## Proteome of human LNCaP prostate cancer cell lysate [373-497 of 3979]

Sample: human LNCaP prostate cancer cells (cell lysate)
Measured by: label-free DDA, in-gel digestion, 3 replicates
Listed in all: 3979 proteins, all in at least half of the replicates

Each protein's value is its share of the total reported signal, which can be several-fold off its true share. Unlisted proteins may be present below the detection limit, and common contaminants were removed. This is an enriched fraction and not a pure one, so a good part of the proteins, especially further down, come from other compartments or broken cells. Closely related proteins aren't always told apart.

RuvB-like 1 (RUVBL1); 420 ppm, usual location: nucleus and nucleoplasm
Cytochrome b-c1 complex subunit 2, mitochondrial (UQCRC2); 420 ppm, usual location: mitochondrion
Tubulin alpha-4A chain (TUBA4A); 420 ppm, usual location: cytoplasm and cytoskeleton
Malate dehydrogenase, cytoplasmic (MDH1); 420 ppm, usual location: cytoplasm and cytosol
E3 ubiquitin-protein ligase UBR5 (UBR5); 420 ppm, usual location: nucleus and cytoplasm
Heterogeneous nuclear ribonucleoprotein D0 (HNRNPD); 410 ppm, usual location: nucleus and cytoplasm
Laminin subunit beta-2 (LAMB2); 400 ppm, usual location: secreted and extracellular space
Elongation factor G, mitochondrial (GFM1); 400 ppm, usual location: mitochondrion
DNA replication licensing factor MCM5 (MCM5); 400 ppm, usual location: nucleus and chromosome
Mitochondrial import inner membrane translocase subunit TIM44 (TIMM44); 400 ppm, usual location: mitochondrion
Cathepsin D (CTSD); 400 ppm, usual location: lysosome and melanosome
Creatine kinase U-type, mitochondrial (CKMT1A); 400 ppm, usual location: mitochondrion
Enoyl-CoA hydratase, mitochondrial (ECHS1); 400 ppm, usual location: mitochondrion
ATP-binding cassette sub-family B member 6 (ABCB6); 390 ppm, usual location: cell membrane and mitochondrion
26S proteasome regulatory subunit 7 (PSMC2); 390 ppm, usual location: cytoplasm
Proteasome subunit beta type-5 (PSMB5); 390 ppm, usual location: cytoplasm and nucleus
Importin-7 (IPO7); 390 ppm, usual location: cytoplasm and nucleus
Mitochondrial proton/calcium exchanger protein (LETM1); 390 ppm, usual location: mitochondrion
14-3-3 protein gamma (YWHAG); 390 ppm, usual location: cytoplasm and cytosol
Structural maintenance of chromosomes flexible hinge domain-containing protein 1 (SMCHD1); 390 ppm, usual location: chromosome
Protein SET (SET); 390 ppm, usual location: cytoplasm and cytosol
Transportin-1 (TNPO1); 390 ppm, usual location: cytoplasm and nucleus
Proteasome adapter and scaffold protein ECM29 (ECPAS); 390 ppm, usual location: endoplasmic reticulum and endosome
Splicing factor 3A subunit 1 (SF3A1); 390 ppm, usual location: nucleus
NADH-ubiquinone oxidoreductase 75 kDa subunit, mitochondrial (NDUFS1); 390 ppm, usual location: mitochondrion
Large ribosomal subunit protein uL11 (RPL12); 380 ppm, usual location: cytoplasm
Fatty acid CoA ligase Acsl3 (ACSL3); 380 ppm, usual location: mitochondrion and peroxisome
Sideroflexin-1 (SFXN1); 380 ppm, usual location: mitochondrion
Nascent polypeptide-associated complex subunit alpha, muscle-specific form (NACA); 380 ppm, usual location: cytoplasm and nucleus
Eukaryotic translation initiation factor 2 subunit 1 (EIF2S1); 380 ppm, usual location: cytoplasm and stress granule
Structural maintenance of chromosomes protein 2 (SMC2); 380 ppm, usual location: nucleus and cytoplasm
DNA topoisomerase 2-beta (TOP2B); 370 ppm, usual location: nucleus and nucleolus
Cyclin-dependent kinase 1 (CDK1); 370 ppm, usual location: nucleus and cytoplasm
Synaptic vesicle membrane protein VAT-1 homolog (VAT1); 370 ppm, usual location: cytoplasm and mitochondrion
Pyrroline-5-carboxylate reductase 1, mitochondrial (PYCR1); 370 ppm, usual location: mitochondrion
Protein transport protein Sec24C (SEC24C); 370 ppm, usual location: cytoplasmic vesicle and copii-coated vesicle membrane
Triokinase/FMN cyclase (TKFC); 370 ppm
Large ribosomal subunit protein uL6 (RPL9); 370 ppm, usual location: cytoplasm
Nucleoside diphosphate kinase B (NME2); 360 ppm, usual location: cytoplasm and cell projection
Succinate dehydrogenase [ubiquinone] flavoprotein subunit, mitochondrial (SDHA); 360 ppm, usual location: mitochondrion
E3 UFM1-protein ligase 1 (UFL1); 360 ppm, usual location: endoplasmic reticulum and cytoplasm
RuvB-like 2 (RUVBL2); 360 ppm, usual location: nucleus and nucleoplasm
Ezrin (EZR); 360 ppm, usual location: apical cell membrane and cell projection
Membrane-bound acylglycerophosphatidylinositol O-acyltransferase MBOAT7 (MBOAT7); 360 ppm, usual location: endoplasmic reticulum
Small ribosomal subunit protein eS19 (RPS19); 360 ppm, usual location: cytoplasm and nucleus
Serine-threonine kinase receptor-associated protein (STRAP); 360 ppm, usual location: cytoplasm and nucleus
Heterogeneous nuclear ribonucleoprotein A3 (HNRNPA3); 360 ppm, usual location: nucleus
Eukaryotic translation initiation factor 5B (EIF5B); 360 ppm, usual location: cytoplasm
Elongation factor 1-delta (EEF1D); 350 ppm, usual location: nucleus
Fructose-bisphosphate aldolase C (ALDOC); 350 ppm
Heterogeneous nuclear ribonucleoprotein U-like protein 2 (HNRNPUL2); 350 ppm, usual location: nucleus
26S proteasome non-ATPase regulatory subunit 6 (PSMD6); 350 ppm
Endoplasmic reticulum transmembrane helix translocase (ATP13A1); 350 ppm, usual location: endoplasmic reticulum
Cytosol aminopeptidase (LAP3); 350 ppm, usual location: cytoplasm
Small ribosomal subunit protein uS10 (RPS20); 350 ppm, usual location: cytoplasm
Serine/arginine-rich splicing factor 6 (SRSF6); 350 ppm, usual location: nucleus
Src substrate cortactin (CTTN); 350 ppm, usual location: cytoplasm and cytoskeleton
Integrin beta-1 (ITGB1); 350 ppm, usual location: cell membrane and cell projection
Nuclear pore complex protein Nup93 (NUP93); 340 ppm, usual location: nucleus and nuclear pore complex
Cytochrome b-c1 complex subunit 1, mitochondrial (UQCRC1); 340 ppm, usual location: mitochondrion
Host cell factor 1 (HCFC1); 340 ppm, usual location: cytoplasm and nucleus
Ubiquitin carboxyl-terminal hydrolase 7 (USP7); 340 ppm, usual location: nucleus and cytoplasm
Pyruvate carboxylase, mitochondrial (PC); 340 ppm, usual location: mitochondrion
Caprin-1 (CAPRIN1); 340 ppm, usual location: cytoplasm and cytoplasmic ribonucleoprotein granule
Dual specificity mitogen-activated protein kinase kinase 1 (MAP2K1); 340 ppm, usual location: cytoplasm and cytoskeleton
Methylmalonyl-CoA mutase, mitochondrial (MMUT); 340 ppm, usual location: mitochondrion and cytoplasm
Platelet-activating factor acetylhydrolase IB subunit alpha1 (PAFAH1B3); 340 ppm, usual location: cytoplasm
14-3-3 protein theta (YWHAQ); 340 ppm, usual location: cytoplasm
Proteasome subunit alpha type-1 (PSMA1); 340 ppm, usual location: cytoplasm and nucleus
Lysosome membrane protein 2 (SCARB2); 340 ppm, usual location: lysosome
Small ribosomal subunit protein uS9 (RPS16); 340 ppm, usual location: cytoplasm and nucleus
Small ribosomal subunit protein eS1 (RPS3A); 340 ppm, usual location: cytoplasm and nucleus
NADP-dependent malic enzyme (ME1); 340 ppm, usual location: cytoplasm
Ras-related protein Rab-14 (RAB14); 340 ppm, usual location: recycling endosome and early endosome membrane
ADP-ribosylation factor 1 (ARF1); 340 ppm, usual location: Golgi and synapse
Collagen alpha-1(XII) chain (COL12A1); 330 ppm, usual location: secreted and extracellular space
Long-chain-fatty-acid--CoA ligase 1 (ACSL1); 330 ppm, usual location: mitochondrion and peroxisome
Far upstream element-binding protein 1 (FUBP1); 330 ppm, usual location: nucleus
Small ribosomal subunit protein eS6 (RPS6); 330 ppm, usual location: cytoplasm and nucleus
Glutathione synthetase (GSS); 330 ppm
14-3-3 protein beta/alpha (YWHAB); 330 ppm, usual location: cytoplasm and melanosome
ELAV-like protein 1 (ELAVL1); 320 ppm, usual location: cytoplasm and nucleus
Radixin (RDX); 320 ppm, usual location: cell membrane and cytoplasm
Small ribosomal subunit protein uS11 (RPS14); 320 ppm, usual location: cytoplasm and nucleus
Ras-related protein Rab-11B (RAB11B); 320 ppm, usual location: recycling endosome membrane and cytoplasmic vesicle
Proteasome subunit alpha type-3 (PSMA3); 320 ppm, usual location: cytoplasm and nucleus
Dolichyl-diphosphooligosaccharide--protein glycosyltransferase 48 kDa subunit (DDOST); 320 ppm, usual location: endoplasmic reticulum
Small subunit processome component 20 homolog (UTP20); 320 ppm, usual location: nucleus and nucleolus
Eukaryotic translation initiation factor 3 subunit I (EIF3I); 320 ppm, usual location: cytoplasm
Large ribosomal subunit protein eL13 (RPL13); 320 ppm, usual location: cytoplasm
Nucleosome assembly protein 1-like 1 (NAP1L1); 320 ppm, usual location: nucleus and melanosome
Pyridoxal-dependent decarboxylase domain-containing protein 1 (PDXDC1); 320 ppm
Xaa-Pro aminopeptidase 1 (XPNPEP1); 320 ppm, usual location: cytoplasm and cytosol
Chloride intracellular channel protein 1 (CLIC1); 320 ppm, usual location: nucleus and cytoplasm
Large ribosomal subunit protein uL22 (RPL17); 320 ppm, usual location: cytoplasm
Glutathione S-transferase Mu 3 (GSTM3); 310 ppm, usual location: cytoplasm
ATP synthase peripheral stalk subunit OSCP, mitochondrial (ATP5PO); 310 ppm, usual location: mitochondrion
Nucleoporin NDC1 (NDC1); 310 ppm, usual location: nucleus and nuclear pore complex
AP-1 complex subunit beta-1 (AP1B1); 310 ppm, usual location: Golgi and cytoplasmic vesicle
Mitochondrial dicarboxylate carrier (SLC25A10); 310 ppm, usual location: mitochondrion
Ras-related protein Rab-10 (RAB10); 310 ppm, usual location: cytoplasmic vesicle membrane and Golgi
Thioredoxin reductase 1, cytoplasmic (TXNRD1); 310 ppm, usual location: cytoplasm and nucleus
Dynamin-1-like protein (DNM1L); 310 ppm, usual location: cytoplasm and cytosol
Obg-like ATPase 1 (OLA1); 310 ppm, usual location: cytoplasm and nucleus
Adenylate kinase 4, mitochondrial (AK4); 310 ppm, usual location: mitochondrion
Ubiquitin carboxyl-terminal hydrolase 14 (USP14); 310 ppm, usual location: cytoplasm and cell membrane
Laminin subunit alpha-5 (LAMA5); 310 ppm, usual location: secreted and extracellular space
Transmembrane 9 superfamily member 4 (TM9SF4); 310 ppm, usual location: membrane and Golgi
Heterogeneous nuclear ribonucleoprotein R (HNRNPR); 310 ppm, usual location: nucleus and microsome
Multidrug resistance-associated protein 1 (ABCC1); 310 ppm, usual location: cell membrane and basolateral cell membrane
Cullin-4B (CUL4B); 310 ppm, usual location: cytoplasm and nucleus
General transcription factor II-I (GTF2I); 300 ppm, usual location: cytoplasm and nucleus
Glucosidase 2 subunit beta (PRKCSH); 300 ppm, usual location: endoplasmic reticulum
26S proteasome regulatory subunit 10B (PSMC6); 300 ppm, usual location: cytoplasm and nucleus
rRNA 2'-O-methyltransferase fibrillarin (FBL); 300 ppm, usual location: nucleus and nucleolus
Endoplasmic reticulum-Golgi intermediate compartment protein 1 (ERGIC1); 300 ppm, usual location: endoplasmic reticulum and Golgi
Complement component 1 Q subcomponent-binding protein, mitochondrial (C1QBP); 300 ppm, usual location: mitochondrion and nucleus
Eukaryotic translation initiation factor 5A-1 (EIF5A); 300 ppm, usual location: cytoplasm and nucleus
Proteasome subunit alpha type-2 (PSMA2); 300 ppm, usual location: cytoplasm and nucleus
Large ribosomal subunit protein eL27 (RPL27); 300 ppm, usual location: cytoplasm and cytosol
Eukaryotic translation initiation factor 4 gamma 2 (EIF4G2); 300 ppm
N-alpha-acetyltransferase 15, NatA auxiliary subunit (NAA15); 300 ppm, usual location: cytoplasm and nucleus
Large ribosomal subunit protein eL14 (RPL14); 300 ppm, usual location: cytoplasm
Serine--tRNA ligase, cytoplasmic (SARS1); 300 ppm, usual location: cytoplasm and nucleus
Plasma membrane calcium-transporting ATPase 4 (ATP2B4); 300 ppm, usual location: cell membrane and cell projection